## THBS2 Thrombospondin 2 in Equus caballus

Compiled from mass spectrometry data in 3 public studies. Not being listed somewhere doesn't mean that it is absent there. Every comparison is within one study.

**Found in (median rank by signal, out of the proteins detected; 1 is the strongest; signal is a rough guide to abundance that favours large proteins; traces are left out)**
  common digital extensor tendon: rank 420 of 3800 (1 study)
  deep digital flexor tendon: rank 710 of 3900 (1 study)
  myofibroblasts: rank 660 of 3200 (1 study)
  superficial digital flexor tendon: rank 1100 of 4600 (1 study)
  articular cartilage: rank 1400 of 3000 (1 study)

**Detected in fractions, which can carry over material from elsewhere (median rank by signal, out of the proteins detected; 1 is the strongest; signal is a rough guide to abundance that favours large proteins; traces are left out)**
  myofibroblasts, culture medium: rank 23 of 610 (1 study)
  co-culture, culture medium: rank 40 of 600 (1 study)

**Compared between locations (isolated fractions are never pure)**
  deep digital flexor tendon vs common digital extensor tendon [Equus caballus]: 1.5× lower (n=19)
  superficial digital flexor tendon vs common digital extensor tendon [Equus caballus]: 2.9× lower (n=19)